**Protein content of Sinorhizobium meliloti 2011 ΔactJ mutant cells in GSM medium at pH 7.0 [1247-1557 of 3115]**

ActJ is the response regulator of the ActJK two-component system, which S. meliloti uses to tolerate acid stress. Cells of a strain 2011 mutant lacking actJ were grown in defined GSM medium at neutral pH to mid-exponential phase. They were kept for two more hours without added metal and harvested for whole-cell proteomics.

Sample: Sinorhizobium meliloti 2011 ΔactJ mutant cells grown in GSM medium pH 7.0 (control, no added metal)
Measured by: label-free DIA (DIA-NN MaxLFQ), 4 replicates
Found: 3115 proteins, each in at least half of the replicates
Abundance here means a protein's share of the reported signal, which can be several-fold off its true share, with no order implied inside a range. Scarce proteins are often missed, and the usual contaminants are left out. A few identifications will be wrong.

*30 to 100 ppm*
aapQ Probable general L-amino acid transport permease ABC transporter
aatB Aspartate aminotransferase
acpS Holo-[acyl-carrier-protein] synthase
allA1 Ureidoglycolate lyase 1
amn AMP nucleosidase
ampC Beta-lactamase
amtB Ammonium transporter
araB ABC transporter, ATP-binding protein
aspC Aspartate aminotransferase
atsA Arylsulfatase
bcp Thioredoxin peroxidase
bkdAa 2-oxoisovalerate dehydrogenase subunit alpha
cheW2 Probable chemotaxis protein
coaA Pantothenate kinase
coaE Dephospho-CoA kinase
cobK Probable precorrin-6X reductase
cobM Probable precorrin-4 C11-methyltransferase
cpaF1 Pilus assembly protein
cyaJ Adenylate/guanylate cyclase transmembrane protein
ddhB CDP-glucose 4,6-dehydratase protein
der GTPase Der
dhe (S)-2-haloacid dehalogenase
dlhH Probable carboxymethylenebutenolidase
dnaE1 DNA-directed DNA polymerase
dppF1 Amino acid or peptide ABC transporter, ATP-binding component
dusA tRNA-dihydrouridine(20/20a) synthase
dut Deoxyuridine 5'-triphosphate nucleotidohydrolase
ehuB Cystine-binding periplasmic protein
exoP Succinoglycan biosynthesis transport protein ExoP
fadA Acetyl-CoA acyltransferase
fadD Long-chain-fatty-acid-CoA ligase
fdsB NAD-dependent formate dehydrogenase beta subunit
flaC Flagellin C
flaD Flagellin D
flgE Flagellar hook protein FlgE
fmt Methionyl-tRNA formyltransferase
folA Dihydrofolate reductase
frcS D-ribose pyranase
ftsA Cell division protein FtsA
ftsY Signal recognition particle receptor FtsY
glyA2 Serine hydroxymethyltransferase 2
gmk Guanylate kinase
groES5 Co-chaperonin GroES 5
gyaR Probable glyoxylate reductase
hemF Oxygen-dependent coproporphyrinogen-III oxidase
hflX GTPase HflX
hisC4 Probable histidinol-phosphate aminotransferase
hisE Phosphoribosyl-ATP pyrophosphatase
hisI Phosphoribosyl-AMP cyclohydrolase
hmuU Hemin transport system permease transmembrane protein
hsdR Type I restriction enzyme endonuclease subunit
hslV ATP-dependent protease subunit HslV
ispB Octaprenyl-diphosphate synthase
iunH Inosine-uridine nucleoside N-ribohydrolase
kdsB2 Probable 3-deoxy-manno-octulosonate cytidylyltransferase (CMP KDO transferase) protein
kduI2 4-deoxy-L-threo-5-hexosulose-uronate ketol-isomerase 2
kpsF3 Arabinose 5-phosphate isomerase
lpsE Lipopolysaccharide core biosynthesis glycosyltransferase LpsE
lpxA Acyl-[acyl-carrier-protein]--UDP-N-acetylglucosamine O-acyltransferase
lpxXL LpxXL C28-acyltransferase
lsrB Transcription regulator LysR family
mltB2 Membrane-bound lytic murein transglycosylase B
mnmA tRNA-specific 2-thiouridylase MnmA
moaD Probable molybdopterin MPT converting factor, subunit 1 protein
moaE Molybdopterin synthase catalytic subunit
moeB Probable molybdenum cofactor synthesis protein 3 (Molybdopterin synthase sulfurylase, MPT synthase sulfurylase)
murF UDP-N-acetylmuramoyl-tripeptide--D-alanyl-D-alanine ligase
nadK NAD kinase
nnrR NnrR transcriptional regulator
nrdR Transcriptional repressor NrdR
nthA nitrile hydratase
nuoD1 NADH-quinone oxidoreductase subunit D 1
nuoF1 NADH-quinone oxidoreductase subunit F 1
ordL Probable oxidoreductase OrdL
paaX Regulator of phenylacetic acid degradation, ArsR family protein
panC Pantothenate synthetase
pcbD Putative pterin-4-alpha-carbinolamine dehydratase
pccA propionyl-CoA carboxylase
pchB chorismate mutase
pcm Protein-L-isoaspartate O-methyltransferase
pfs MTA/SAH nucleosidase P46 includes: 5'-methylthioadenosine nucleosidase and S-adenosylhomocysteine nucleosidase
phaA2 Probable Na(+)/H(+)-antiporter
plsY Glycerol-3-phosphate acyltransferase
ppk Polyphosphate kinase
prfA Peptide chain release factor 1
prsD Type I secretion system ATP-binding protein PrsD
prsE Type I secretion system membrane fusion protein PrsE
pth Peptidyl-tRNA hydrolase
ptsN Probable nitrogen regulatory IIA protein
pyrC Dihydroorotase
R00002 7-methyl-GTP pyrophosphatase
R00106 Probable phosphoketolase 1
R00612 UPF0262 protein R00612
R00615 dTTP/UTP pyrophosphatase
R00917 UPF0301 protein R00917
R01000 Uncharacterized SufE-like protein R01000
R01398 UPF0229 protein R01398
radA DNA repair protein RadA
RB0260 Trans-3-hydroxy-L-proline dehydratase
RB0906 UPF0337 protein RB0906
recR Recombination protein RecR
redA Membrane-anchored protein, slightly similar to UDP-N-acetylglucosamine-N-acetylmuramyl-(Pentapeptide) pyrophosphoryl-undecaprenol N-acetylglucosamine transferase
relA GTP pyrophosphokinase rsh
repA1 Probable replication protein A
repB2 RepB2 replication protein
rhlE2 ATP-dependent RNA helicase protein
ribD Riboflavin biosynthesis protein RibD
rlmJ Ribosomal RNA large subunit methyltransferase J
rlpA Endolytic peptidoglycan transglycosylase RlpA
rmlC dTDP-4-dehydrorhamnose 3,5-epimerase
rnc Ribonuclease 3
rpmB Large ribosomal subunit protein bL28
ruvB Holliday junction branch migration complex subunit RuvB
serB Phosphoserine phosphatase
SMa0097 Transcriptional regulator, LysR family
SMa0101 Amidohydrolase
SMa0116 DnaJ/CbpA-type protein
SMa0191 Activator of Hsp90 ATPase homologue 1-like C-terminal domain-containing protein
SMa0273 ABC transporter, periplasmic solute-binding protein
SMa0275 DJ-1/PfpI domain-containing protein
SMa0412 EthD domain-containing protein
SMa0506 ABC transporter, periplasmic solute-binding protein
SMa0548 Plasmid stabilization protein
SMa0789 Transcriptional regulator, GntR family
SMa0943 Arylsulfatase
SMa1057 Metallo-beta-lactamase domain-containing protein
SMa1082 Spy/CpxP family protein refolding chaperone
SMa1149 UspA domain-containing protein
SMa1158 UspA domain-containing protein
SMa1231 UspA domain-containing protein
SMa1347 Dehydrogenase
SMa1452 Short chain alcohol dehydrogenase-related dehydrogenase
SMa1686 Two-component response regulator
SMa1696 histidine kinase
SMa1740 Siderophore-interacting protein
SMa1927 Tripartite tricarboxylate transporter substrate binding protein
SMa2213 Aldehyde dehydrogenase, NAD(P)-dependent
SMc00026 Conserved hypothetical transmembrane protein
SMc00030 DUF5666 domain-containing protein
SMc00049 DksA C4-type domain-containing protein
SMc00063 DUF883 domain-containing protein
SMc00074 Diguanylate cyclase/phosphodiesterase
SMc00191 HPt domain-containing protein
SMc00194 DUF922 domain-containing protein
SMc00240 HlyC/CorC family transporter
SMc00287 Probable NADH-ubiquinone oxidoreductase
SMc00288 Hypothetical signal peptide protein
SMc00340 Phosphoglycerate dehydrogenase
SMc00345 SelT/SelW/SelH family protein
SMc00371 Uncharacterized protein
SMc00396 Thioesterase domain-containing protein
SMc00425 Transcription regulator
SMc00430 Probable oxidoreductase
SMc00468 Histidine phosphatase family protein
SMc00505 Alpha/beta hydrolase
SMc00510 DUF2259 domain-containing protein
SMc00521 Nudix hydrolase domain-containing protein
SMc00583 Hypothetical, transmembrane protein
SMc00584 Lipopolysaccharide export system permease protein LptF
SMc00589 N-acetyltransferase domain-containing protein
SMc00590 ABC transporter ATP-binding protein
SMc00675 Aminotransferase, class III
SMc00684 CobW C-terminal domain-containing protein
SMc00698 Transcription regulator, BolA/YrbA family
SMc00702 Hypothetical signal peptide protein
SMc00705 Conserved hypothetical signal peptide protein
SMc00712 Conserved hypothetical transmembrane protein
SMc00733 Probable short chain dehydrogenase
SMc00778 Oxidoreductase
SMc00814 Hypothetical signal peptide protein
SMc00826 Ribosomal RNA small subunit methyltransferase E
SMc00911 Rhodanese domain-containing protein
SMc00930 Hypothetical transmembrane protein
SMc00939 YCII-related domain-containing protein
SMc00979 Lectin-like protein BA14k
SMc01003 PNPLA domain-containing protein
SMc01016 Uncharacterized protein
SMc01051 NTP pyrophosphohydrolase MazG putative catalytic core domain-containing protein
SMc01135 Protease IV transmembrane protein
SMc01158 Uncharacterized protein
SMc01171 Probable thiosulfate sulfurtransferase
SMc01190 DNA polymerase III, delta' subunit
SMc01213 Hypothetical transmembrane protein
SMc01327 tRNA/rRNA methyltransferase
SMc01340 Aminotransferase
SMc01348 NADH:ubiquinone oxidoreductase subunit NDUFA12
SMc01405 NmrA-like domain-containing protein
SMc01427 Transcriptional regulator
SMc01592 Transcription regulator MarR family
SMc01594 Glutamine synthetase
SMc01652 Putrescine and agmatine ABC transporter, periplasmic solute-binding component
SMc01794 Polysaccharide export system periplasmic transmembrane protein
SMc01797 Acetyltransferase
SMc01827 Uracil and uridine ABC transporter, ATP-binding component
SMc01829 Multidrug resistance protein
SMc01961 VOC domain-containing protein
SMc01977 Sugar-binding periplasmic protein
SMc01988 Uncharacterized protein
SMc02075 FeS cluster biogenesis domain-containing protein
SMc02102 Conserved hypothetical transmembrane protein
SMc02106 HIT family protein
SMc02115 Zinc finger CHCC-type domain-containing protein
SMc02175 cAMP-binding protein-catabolite gene activator
SMc02223 Transcriptional regulator
SMc02226 Activator of Hsp90 ATPase homologue 1-like C-terminal domain-containing protein
SMc02234 Hypothetical transmembrane protein
SMc02246 DUF952 domain-containing protein
SMc02341 Carbohydrate kinase
SMc02352 Glutamine synthetase
SMc02376 Heat shock protein
SMc02412 Isochorismatase-like domain-containing protein
SMc02439 Bacterial bifunctional deaminase-reductase C-terminal domain-containing protein
SMc02449 Acetyltransferase
SMc02600 Hypothetical transmembrane protein
SMc02704 DUF58 domain-containing protein
SMc02730 Uncharacterized protein
SMc02758 Nucleotidyl transferase
SMc02802 DNA polymerase III, delta subunit
SMc02819 Ribonuclease
SMc02832 Taurine, valine, isoleucine and leucine ABC transporter, periplasmic solute-binding component
SMc02836 ABC transporter, ATP-binding and permease components
SMc02897 Cytochrome C transmembrane protein
SMc03132 Oxidoreductase
SMc03151 N-acetyltransferase domain-containing protein
SMc03162 Hypothetical transmembrane protein
SMc03168 Multidrug resistance efflux system
SMc03170 Transcription regulator AraC family
SMc03258 Transcription regulator GntR family
SMc03761 Helicase ATP-binding domain-containing protein
SMc03813 Periplasmic binding ABC transporter
SMc03820 Transcription regulator
SMc03822 Histidine phosphatase family protein
SMc03840 Acetyltransferase
SMc03890 Transcription regulator DeoR family
SMc03894 Amino-acid ABC transporter ATP-binding protein
SMc03929 Zinc-type alcohol dehydrogenase transmembrane protein
SMc03976 Cell division protein ZapA
SMc03984 PhzF family phenazine biosynthesis protein
SMc03992 OmpA-like domain-containing protein
SMc03993 Hypothetical transmembrane protein
SMc04008 SMc04008-like domain-containing protein
SMc04021 Hypothetical transmembrane protein
SMc04024 Membrane-bound lytic murein transglycosylase
SMc04037 Amino acid or peptide ABC transporter, periplasmic solute-binding component
SMc04044 Single domain response regulator
SMc04167 Cation transporter
SMc04168 Metal/formaldehyde-sensitive transcriptional repressor
SMc04175 Hypothetical transmembrane protein
SMc04180 Hypothetical transmembrane protein
SMc04198 Phage-related repressor protein C
SMc04219 ATP-binding ABC transporter
SMc04226 Serine protease inhibitor
SMc04228 Probable acyl-CoA hydrolase
SMc04247 Beta-xylosidase
SMc04326 Aminotransferase
smoE C6 polyol ABC transporter, periplasmic solute-binding component
SM_b20023 Probable 5-oxoprolinase
SM_b20043 Glycosyl transferase
SM_b20154 Probable transcriptional regulator
SM_b20212 DJ-1/PfpI domain-containing protein
SM_b20266 Amino acid ABC transporter ATP-binding protein
SM_b20267 D-amino acid dehydrogenase protein
SM_b20275 3-keto-5-aminohexanoate cleavage protein
SM_b20286 Opine dehydrogenase
SM_b20290 Transcriptional regulator
SM_b20337 Transcriptional regulator protein
SM_b20423 Adenosylmethionine-8-amino-7-oxononanoatetransami nase
SM_b20449 Probable methyltransferase
SM_b20452 STAS domain-containing protein
SM_b20466 Probable cellulase
SM_b20476 ABC transporter periplasmic dipeptide-binding protein
SM_b20485 Sugar ABC transporter ATP-binding protein
SM_b20563 Glycosyltransferase family 92 protein
SM_b20610 Two-component response regulator protein
SM_b20628 Uncharacterized protein
SM_b20670 Four-carbon acid sugar kinase family protein
SM_b20683 Transcriptional regulator, LysR family protein
SM_b20697 Amino acid degradation protein
SM_b20752 Enoyl-CoA hydratase protein
SM_b20775 Hypothetical exported protein, TonB-dependent receptor protein
SM_b20816 AsmA domain-containing protein
SM_b20856 ABC transporter, periplasmic solute-binding protein
SM_b20875 Chitooligosaccharide deacetylase
SM_b20886 Circularly permuted type 2 ATP-grasp protein
SM_b20888 Transglutaminase-like domain-containing protein
SM_b20904 ABC transporter, ATP-binding protein
SM_b20931 ABC transporter, periplasmic solute-binding protein
SM_b21129 Oxidoreductase protein
SM_b21221 ABC transporter, periplasmic solute-binding protein
SM_b21236 ATP-binding protein
SM_b21248 Probable pilin glycosylation protein
SM_b21251 Conserved hypothetical membrane protein, similar to Y1058
SM_b21256 Probable UDP-glucose/GDP-mannose dehydrogenase
SM_b21263 Mureinpeptideoligopeptide ABC transporter permease protein
SM_b21266 Glycosyl transferase
SM_b21271 Methyltransferase
SM_b21301 Aldehyde dehydrogenase (NAD+)
SM_b21347 Pectin degradation protein
SM_b21429 Iron-chelate-transporting ATPase
SM_b21502 Glycosyltransferase protein
SM_b21519 Two-component sensor histidine kinase protein
SM_b21572 Amino acid uptake ABC transporter periplasmic solute-binding protein
SM_b21604 Sugar uptake ABC transporter periplasmic solute-binding protein
soxD2 Sarcosine oxidase delta subunit
speB2 Agmatinase
sun Hypothetical Sun protein
tacA Sigma-54-dependent transcription regulator
tatA Tyrosine aminotransferase
tolA Hypothetical signal peptide protein
uxuB Probable mannitol dehydrogenase
xthA3 Exodeoxyribonuclease III